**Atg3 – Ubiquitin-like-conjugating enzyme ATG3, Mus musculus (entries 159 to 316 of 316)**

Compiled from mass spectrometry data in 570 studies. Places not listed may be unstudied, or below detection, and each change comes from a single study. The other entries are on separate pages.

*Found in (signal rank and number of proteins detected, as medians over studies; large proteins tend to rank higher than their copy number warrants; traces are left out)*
- IMG microglial cells	rank 2800 of 7700 (2 studies, 2000 to 3700)
- T cells	rank 2700 of 6800 (2 studies, 2200 to 3200)
- thymus	rank 2900 of 7900 (2 studies, 2800 to 3000)
- spleen T cells	rank 1900 of 3300 (1 study)
- glomerulus	rank 2600 of 6300 (3 studies, 2400 to 5700)
- brown adipose tissue	rank 2500 of 5600 (6 studies, 1600 to 3300)
- lymph node T cells	rank 2800 of 7000 (1 study)
- testis	rank 2500 of 5500 (8 studies, middle half 2200 to 2900)
- blood myeloid cells	rank 2600 of 6000 (1 study)
- fetal liver HSPCs	rank 2100 of 3800 (1 study)
- colon epithelial cells	rank 2600 of 5800 (4 studies, 2200 to 2900)
- forepaw	rank 2000 of 3500 (1 study)
- prostate	rank 1900 of 3100 (2 studies, 1700 to 2100)
- back skin	rank 2000 of 3600 (1 study)
- GT1-7 cells	rank 2100 of 3700 (1 study)
- gastruloids	rank 2400 of 5000 (1 study)
- calvaria	rank 2300 of 4600 (1 study)
- preCFU-E bone marrow progenitors	rank 2300 of 4400 (1 study)
- skin	rank 1800 of 2700 (3 studies, 1700 to 2000)
- kidney	rank 2600 of 5900 (16 studies, middle half 2200 to 3500)
- blood basophils	rank 2100 of 3700 (1 study)
- cortical astrocytes	rank 2800 of 6500 (1 study)
- MEF cells	rank 2500 of 5100 (1 study)
- cortico-hippocampal neurons	rank 2100 of 3800 (1 study)
- lens	rank 1900 of 3100 (2 studies, 1700 to 2200)
- blood progenitor cells	rank 3200 of 8300 (1 study)
- mixed forebrain culture	rank 2000 of 3300 (1 study)
- lung tumor	rank 2500 of 5000 (2 studies, 2400 to 2600)
- AML cells	rank 2600 of 5600 (1 study)
- LLC cells	rank 2600 of 5500 (1 study)
- preosteoclasts	rank 2600 of 5600 (1 study)
- brain endothelial cells	rank 2600 of 5500 (3 studies, 500 to 2800)
- reprogrammed hepatocytes	rank 2200 of 3800 (1 study)
- BMA3.1A7 cells	rank 2600 of 5500 (1 study)
- primary neurons	rank 3400 of 9200 (1 study)
- circle of Willis	rank 2300 of 4000 (1 study)
- C2C12 myotubes	rank 2200 of 3800 (3 studies, 730 to 3600)
- inhibitory forebrain neurons	rank 2200 of 3800 (1 study)
- saliva	rank 1900 of 2700 (1 study)
- ML-1 cells	rank 3000 of 7000 (1 study)
- kidney tubules	rank 2900 of 6600 (1 study)
- T-cell blasts	rank 2400 of 4100 (1 study)
- pancreatic cancer organoids	rank 2600 of 5100 (1 study)
- aorta	rank 2400 of 4200 (2 studies, 2300 to 2500)
- late 2-cell embryo	rank 2700 of 5200 (2 studies, 2300 to 3100)
- embryo	rank 2700 of 5400 (2 studies, 2200 to 3300)
- late 1-cell embryo	rank 2700 of 5200 (2 studies, 2400 to 3000)
- cortical GFP-negative cells	rank 2100 of 3200 (1 study)
- cortical cultures (Mus musculus with Human alphaherpesvirus 1)	rank 2400 of 4100 (1 study)
- cortical cultures	rank 2500 of 4200 (1 study)
- NSC-34 cells	rank 3000 of 6300 (1 study)
- muscle	rank 2300 of 3500 (1 study)
- cecum	rank 2500 of 4200 (1 study)
- blastocyst	rank 2800 of 5200 (2 studies, 2200 to 3400)
- dorsal root ganglion	rank 3400 of 7900 (3 studies, 1700 to 3500)
- heart	rank 2700 of 4800 (15 studies, middle half 2500 to 3000)
- MII oocytes	rank 2800 of 5200 (3 studies, 1500 to 3100)
- NIH-3T3 cells	rank 2600 of 4600 (6 studies, 1400 to 3100)
- oocytes	rank 2400 of 3700 (3 studies, 1700 to 2400)
- nucleus pulposus	rank 2600 of 4300 (1 study)
- N9 microglia	rank 3200 of 6300 (1 study)
- ovary	rank 3400 of 6900 (2 studies, 3100 to 3600)
- thoracic aorta	rank 3600 of 7900 (1 study)
- bone marrow pro/pre-B cells	rank 2700 of 4200 (1 study)
- J774A.1 cells	rank 3200 of 5900 (1 study)
- Neuro-2a cells	rank 3600 of 7200 (2 studies, 3500 to 3600)
- liver endothelial cells	rank 2700 of 4100 (1 study)
- dentate gyrus granule cell layer	rank 2600 of 3700 (1 study)
- small cell lung cancer cells	rank 3200 of 5700 (1 study)
- right ventricle	rank 3000 of 5100 (1 study)
- hepatoma cells	rank 3900 of 8600 (1 study)
- small intestine	rank 3300 of 6000 (2 studies, 3200 to 3400)
- left atrium	rank 3100 of 5500 (1 study)
- naive CD8+ T cells	rank 2900 of 4700 (2 studies)
- pancreatic cancer cells	rank 3600 of 7100 (1 study)
- Th17 cells	rank 2900 of 4600 (2 studies, 1800 to 3900)
- forebrain excitatory neurons	rank 2900 of 4700 (1 study)
- MH22a cells	rank 3400 of 6300 (1 study)
- LM3 cells	rank 3300 of 5800 (1 study)
- right atrium	rank 3200 of 5500 (1 study)
- peritoneal mast cells	rank 3000 of 4700 (1 study)
- pluripotent stem cells	rank 3600 of 7000 (1 study)
- forebrain	rank 3800 of 7600 (1 study)
- mIMCD-3 cells	rank 3000 of 4700 (1 study)
- adipose tissue	rank 3600 of 6500 (1 study)
- E0771 cells	rank 3400 of 6000 (1 study)
- cortical neurons (Mus musculus with West Nile virus)	rank 3100 of 4800 (1 study)
- embryonic stem cells	rank 3300 of 5500 (14 studies, middle half 2600 to 4100)
- small intestine epithelium	rank 2900 of 4200 (2 studies, 2500 to 3200)
- Th2 cells	rank 3900 of 7200 (2 studies, 3300 to 4400)
- cardiac outflow tract	rank 3700 of 6200 (1 study)
- left ventricle	rank 3400 of 5100 (2 studies, 3100 to 3600)
- iKras PDAC cells	rank 3500 of 5100 (1 study)
- somites	rank 4200 of 7500 (1 study)
- kidney glomerulus	rank 4500 of 8800 (1 study)
- anterior presomitic mesoderm	rank 4400 of 7500 (1 study)
- distal colon	rank 4000 of 6000 (1 study)
- posterior presomitic mesoderm	rank 4400 of 7400 (1 study)
- intestinal epithelial cells	rank 4500 of 7300 (1 study)
- ileum	rank 4200 of 6100 (1 study)
- embryo head	rank 5000 of 7400 (1 study)
- MIN6 cells	rank 5400 of 8300 (1 study)

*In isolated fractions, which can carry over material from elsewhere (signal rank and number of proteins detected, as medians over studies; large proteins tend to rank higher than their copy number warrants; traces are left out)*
- bone marrow neutrophils, neutrophil extracellular traps	rank 780 of 4600 (1 study)
- bone marrow, cytoplasm	rank 1100 of 7300 (1 study)
- bone marrow neutrophils, neutrophil extracellular traps (Mus musculus with SFTS virus)	rank 950 of 4200 (1 study)
- liver, post-nuclear supernatant	rank 1000 of 3800 (1 study)
- brain microvessels, microvascular fragments	rank 1600 of 9100 (1 study)
- hippocampus, cytosol	rank 1500 of 7800 (1 study)
- cortical neuron neurites, neurites	rank 1300 of 4500 (1 study)
- liver, cytoplasm	rank 1600 of 6600 (1 study)
- cerebral cortex, cytosol	rank 1800 of 8200 (1 study)
- C2C12 cells, cytoplasm	rank 1800 of 6900 (1 study)
- striatum, synaptosomes	rank 2300 of 7800 (1 study)

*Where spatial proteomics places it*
- cytosol	kidney, liver, E14TG2a cells

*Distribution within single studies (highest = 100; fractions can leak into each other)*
- liver 100, brain 81, kidney 44
- morula 100, 8-cell embryo 88, 4-cell embryo 87, late 1-cell embryo 74, down to blastocyst 50
- cultured microglia 100, BV-2 cells 79, microglia 47
- gonadal adipose tissue 100, brain 95, liver 93, subcutaneous white adipose tissue 90, down to heart 20
- fractions of neural stem cells: cytosol 100, whole 87, nucleus 18

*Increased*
- DSS colitis day 80 vs healthy, in decellularized extracellular matrix of colon from mice: 1.7-fold (n=5)
- C. rodentium-attached vs non-attached cells, wild-type infection at 6 dpi, in EpCAM+ colonic epithelial cells sorted from distal colon of C57BL/6 mice: 1.6-fold (n=3)
- C. rodentium-attached vs non-attached cells, CRM12 infection at 6 dpi, in EpCAM+ colonic epithelial cells sorted from distal colon of C57BL/6 mice: 1.4-fold (n=3)
- ZNG1 mutant vs wild type, both with Beng50, in cultured mouse cells with mutant ZNG1 vs cultured mouse cells with wild-type ZNG1: 1.9-fold (n=4)
- day 4 neutrophils vs day 0 progenitors, control cells, in neutrophils differentiated from mouse Hoxb8 cells for 4 days vs mouse Hoxb8 cell-derived progenitors, before differentiation: 3.2-fold (n=3)
- differentiated enterocyte-like state (Wnt inhibition with IWP-2) vs crypt-like state (Wnt stimulation with CHIR99021), in mini-gut organoids grown from mouse Lgr5+ intestinal stem cells in Matrigel: 1.9-fold (n=3)
- differentiated (Wnt inhibition, IWP-2) vs crypt-like (Wnt stimulation, CHIR99021), in mini-gut organoids grown in Matrigel from mouse Lgr5+ intestinal stem cells: 1.9-fold (n=3)
- Mycobacterium tuberculosis infection (MOI 5, 24 h) vs uninfected, in J774.2 mouse macrophage cells: 3.4-fold (n=3)
- postnatal day 30 vs postnatal day 1, wild type, in whole lenses of postnatal day 30 C57BL/6J mice vs whole lenses of postnatal day 1 C57BL/6J mice: 1.6-fold (n=3)
- 4 weeks vs 1 week of age, in liver of C57BL/6J mice: 1.8-fold (n=10)
- Neisseria OMVs (50 µg/mL, 24 h) vs PBS, in mouse macrophages in culture: 1.5-fold (n=3)
- IL-4 and IL-33 vs untreated, in cultured primary mouse mast cells: 1.7-fold (n=4)
- IgE, IL-4 and IL-33 vs untreated, in cultured primary mouse mast cells: 1.7-fold (n=4)
- 4F mini-oocytes (day 21) vs in vivo fully grown oocytes, in oocyte-like cells (mini-oocytes) induced in culture from mouse embryonic stem cells vs fully grown oocytes collected from ovaries of mice: 2.3-fold (n=3)
- 8F mini-oocytes (day 21) vs in vivo fully grown oocytes, in oocyte-like cells (mini-oocytes) induced in culture from mouse embryonic stem cells vs fully grown oocytes collected from ovaries of mice: 1.8-fold (n=3)
- E15.5 vs E14, in neocortex lysate of CD-1 mice: 1.5-fold (n=3)
- Mov10l1 conditional knockout vs littermate control, in testes of adult mice: 1.9-fold (n=5)

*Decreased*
- trametinib plus nintedanib (3 days) vs untreated, in secreted proteins in concentrated culture supernatant of mouse 9091 pancreatic cancer cells: 2.6-fold (n=3)
- CD3/CD28 activation for 24 h vs non-stimulated, empty vector, in primary CD4+ T cells from mice transduced with an empty vector: 1.6-fold (n=4)
- CD3/CD28 activation for 48 h vs non-stimulated, empty vector, in primary CD4+ T cells from mice transduced with an empty vector: 1.7-fold (n=4)
- CYLD-deficient vs wild-type, day 3 of reprogramming, in mouse embryonic fibroblasts and early iPSC colonies during reprogramming with Yamanaka factors: 2.8-fold (n=3)
- ethanol vs untreated, in Bbs4 knockout cells, in mouse kidney medullary (KM) cells: quantified only in Bbs4 KO untreated (n=3)
- hepatocyte-specific Atg7 knockout vs control, in cytoplasmic fraction of livers from 3-month-old C57BL/6 mice: 2.6-fold
- hepatocyte Atg7 knockout with p62 S351A vs control, in cytoplasmic fraction of livers from 3-month-old C57BL/6 mice: 1.9-fold
- hepatocyte Atg7 knockout with p62 T352A vs control, in cytoplasmic fraction of livers from 3-month-old C57BL/6 mice: 1.5-fold
- osmotic stress (sucrose 450 mosm/L, 24 h) vs control medium, both mock transfected, in mouse embryonic fibroblast (MEF) cells: 5-fold (n=5)
- osmotic stress (sucrose 450 mosm/L, 24 h) vs control medium, both Bpgm knockdown, in mouse embryonic fibroblast (MEF) cells: 2.1-fold (n=5)
- 24 h 2D culture of primary hepatocytes vs whole liver, in primary hepatocytes isolated from liver of adult male C57BL/6NTac mice and 2D-cultured vs liver of adult male C57BL/6NTac mice: 1.7-fold (n=8)
- NHWD870 (4 mg/kg, 3 weeks) vs untreated, in testis of six-week-old male C57 mice: 1.3-fold (n=3)

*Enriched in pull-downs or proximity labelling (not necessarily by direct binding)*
- ATG7(1) pull-down vs empty vector pull-down, in anti-FLAG pull-downs from Atg7 knockout mouse embryonic fibroblasts: 1800-fold (n=3)
- ATG7(2) pull-down vs empty vector pull-down, in anti-FLAG pull-downs from Atg7 knockout mouse embryonic fibroblasts: 170-fold (n=3)

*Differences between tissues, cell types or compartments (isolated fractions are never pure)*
- MoVes vs small EVs, in extracellular vesicles from mouse 4T1 breast cancer cells: 4.2-fold lower (n=3)
- MoVes vs large EVs, in extracellular vesicles from mouse 4T1 breast cancer cells: 5.2-fold lower (n=3)
- isolated brain endothelial cells vs full brain tissue, in Mus musculus: 1.5-fold lower (n=4)
- kidney vs brain, in Mus musculus: 1.8-fold lower (n=2)
- nucleus vs whole cell input, in mouse neural stem cells: 4.4-fold lower (n=4)
- nucleus vs cytosol, in mouse neural stem cells: 5.3-fold lower (n=4)
- tendon vs muscle-tendon junction, in soleus muscle of mice, dissected into parts: 2-fold lower (n=4)

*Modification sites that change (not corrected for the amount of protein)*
- S133 phosphorylation (Q9CPX6): high KCl (56 mM, 5 min) vs low KCl (5.6 mM, 5 min), in cultured hippocampal neurons from mouse embryos (DIV21): 2.9-fold higher (n=4)